## Arabidopsis thaliana LSMT-L [Fructose-bisphosphate aldolase]-lysine N-methyltransferase, chloroplastic

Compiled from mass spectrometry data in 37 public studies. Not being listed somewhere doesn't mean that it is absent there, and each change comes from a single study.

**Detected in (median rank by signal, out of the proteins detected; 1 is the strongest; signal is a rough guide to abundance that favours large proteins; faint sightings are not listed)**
• seedling: rank 1800 of 4700 (15 studies, middle half 1500 to 2100)
• leaf: rank 1500 of 3200 (6 studies, 1200 to 2600)
• whole plant: rank 1900 of 4600 (5 studies, 640 to 5200)
• rosette: rank 1600 of 3100 (4 studies, 930 to 1900)
• shoot: rank 1900 of 4400 (5 studies, 1300 to 3000)
• leaf epidermis: rank 1800 of 3700 (1 study)
• leaf epidermis (Arabidopsis thaliana with Fusarium graminearum): rank 2100 of 3600 (1 study)

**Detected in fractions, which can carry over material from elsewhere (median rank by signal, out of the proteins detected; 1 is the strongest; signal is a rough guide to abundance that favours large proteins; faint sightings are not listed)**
• leaf, chloroplasts: rank 350 of 1400 (1 study)

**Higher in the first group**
• 24 h white light vs 0 h (etiolated) [whole seedlings of Arabidopsis thaliana Col-0 grown 3 days in the dark]: 4× (n=3)
• 48 h white light vs 0 h (etiolated) [whole seedlings of Arabidopsis thaliana Col-0 grown 3 days in the dark]: 6× (n=3)
• 72 h white light vs 0 h (etiolated) [whole seedlings of Arabidopsis thaliana Col-0 grown 3 days in the dark]: 7.5× (n=3)
• 96 h white light vs 0 h (etiolated) [whole seedlings of Arabidopsis thaliana Col-0 grown 3 days in the dark]: 7.8× (n=3)

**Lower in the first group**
• ciaf1-1 mutant vs wild type Col-0 [leaves of mature rosette of Arabidopsis thaliana]: 1.4× (n=2)
• imbibed (48 h) vs after-ripened seeds, monosomal fraction [seeds of Arabidopsis thaliana accession Cvi-0]: 2× (n=3)
• Cvi-0 vs Col-0, imbibed seeds, monosomal fraction [seeds of Arabidopsis thaliana accession Cvi-0 vs seeds of Arabidopsis thaliana accession Col-0]: 2.1× (n=3)
• gun1-101 clpc1 double mutant (20 days) vs wild type (11 days) [seedlings of Arabidopsis thaliana Col-0]: 2× (n=3)
• 150 mM NaCl for 2 days vs untreated, in Col-0 [seedlings of Arabidopsis thaliana Col-0]: 2× (n=3)
• lincomycin vs untreated, in Col-0 [6-day-old Arabidopsis thaliana Col-0 seedlings]: quantified only in Col-0 control (n=3)
• lincomycin vs untreated, in gun1-102 mutant [6-day-old Arabidopsis thaliana gun1-102 mutant seedlings]: quantified only in gun1 control (n=3)
• var1-1 mutant vs wild type, under cold stress at 12 °C [whole Arabidopsis thaliana plants]: 2.3× (n=3)
• nitrogen starvation vs control with nitrogen [Arabidopsis thaliana Col-0 plants]: 3.1× (n=4)
• carbon starvation vs control with carbon, in atg5 knockout [Arabidopsis thaliana plants]: 2.6× (n=4)
• nitrogen starvation vs control with nitrogen, in atg5 knockout [Arabidopsis thaliana plants]: 3.7× (n=4)
• carbon starvation vs control with carbon, in atg7 knockout [Arabidopsis thaliana plants]: 1.7× (n=4); this study has 3 more such comparisons